== Homo sapiens ATP1A4 – Sodium/potassium-transporting ATPase subunit alpha-4 ==

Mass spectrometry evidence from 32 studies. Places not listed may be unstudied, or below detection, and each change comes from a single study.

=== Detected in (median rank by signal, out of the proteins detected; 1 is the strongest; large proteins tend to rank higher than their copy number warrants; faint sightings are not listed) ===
BE(2)-C cells: #240 of 7400 (1 study)
sperm: #290 of 3300 (8 studies, middle half 230 to 350)
aortic smooth muscle cells: #540 of 5300 (1 study)
AMO-1 cells: #560 of 5300 (1 study)
SEM cells: #750 of 8100 (1 study)
medulloblastoma: #1200 of 7200 (1 study)
ACH-3P cells: #750 of 2600 (1 study)
Caki-1 cells: #700 of 2200 (1 study)
786-O cells: #790 of 1600 (1 study)
colorectal cancer organoids: #1800 of 6400 (1 study)
decidua: #1200 of 1900 (1 study)
perirhinal cortex: #2100 of 4900 (1 study)
jejunal enterocytes: #2600 of 6200 (1 study)
gingival fibroblasts (Homo sapiens with Human alphaherpesvirus 1): #2800 of 5200 (1 study)
jejunal mucosa: #3300 of 6400 (1 study)
HFFF-TERT fibroblasts (Homo sapiens with Human betaherpesvirus 5): #3700 of 7800 (1 study)
fibroblasts (Homo sapiens with human cytomegalovirus): #3600 of 6600 (1 study)
jejunal enteroids: #4300 of 6700 (1 study)

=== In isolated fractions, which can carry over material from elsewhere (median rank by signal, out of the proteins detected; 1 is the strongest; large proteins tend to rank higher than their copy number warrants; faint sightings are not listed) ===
lung, extracellular vesicles: #120 of 1800 (1 study)
frontal cortex, extracellular matrix: #160 of 900 (1 study)
fibroblasts, virions (human cytomegalovirus with Homo sapiens): #100 of 400 (1 study)
amniotic fluid, extracellular vesicles: #530 of 3400 (1 study)
Jurkat cells, extracellular vesicles: #410 of 1600 (1 study)
K562 cells, lysosomes: #920 of 3700 (1 study)

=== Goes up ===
human gingival fibroblasts cultured in vitro | HSV-1 infection 36 h vs 0 h | 1.6-fold (n=3)
human gingival fibroblasts cultured in vitro | HSV-1 infection 48 h vs 0 h | 1.8-fold (n=3)
H9 human embryonic stem cells differentiating into induced neurons by NGN2 induction | day 6 vs day 0 of neuronal differentiation | 1.4-fold (n=2)
H9 human embryonic stem cells differentiating into induced neurons by NGN2 induction | day 8 vs day 0 of neuronal differentiation | 2.1-fold (n=2)
H9 human embryonic stem cells differentiating into induced neurons by NGN2 induction | day 10 vs day 0 of neuronal differentiation | 2.5-fold (n=2)
H9 human embryonic stem cells differentiating into induced neurons by NGN2 induction | day 12 vs day 0 of neuronal differentiation | 2.5-fold (n=2)
human jejunal enteroids derived from adult stem cells | basal-out suspension culture vs Matrigel culture, both in differentiation medium for 6 days | 2.4-fold (n=4)
human jejunal enteroids derived from adult stem cells | apical-out suspension culture vs Matrigel culture, both in differentiation medium for 6 days | 3.3-fold (n=4)
lysosomes isolated by Lyso-IP from human K562 CRISPRi cells (total lysosomal extract) | MYLIP knockdown vs non-targeting control | 1.5-fold (n=3)
lysosomes isolated by Lyso-IP from human K562 CRISPRi cells (total lysosomal extract) | ATP6V1E1 knockdown vs non-targeting control | 2.1-fold (n=3)
human MDA-MB-231 breast cancer cells | palbociclib (7 days) vs DMSO, in serum-containing medium | 2.5-fold (n=2)
human MDA-MB-231 breast cancer cells | palbociclib (7 days) vs DMSO, serum-free medium for the last 24 h | 1.6-fold (n=3)
primary human myotubes differentiated in culture from skeletal muscle myoblasts in serum-free medium | IGF1 supplementation vs none, day 7 of differentiation | 2.3-fold (n=4)
primary human myotubes differentiated in culture from skeletal muscle myoblasts in serum-free medium | IGF1 supplementation vs none, day 8 of differentiation | 3.3-fold (n=4)

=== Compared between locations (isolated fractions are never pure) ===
extracellular vesicles isolated by density gradient from postmortem brain tissue of individuals with Alzheimer's disease | density fraction 8 vs fraction 1 | 2.3-fold lower (n=5)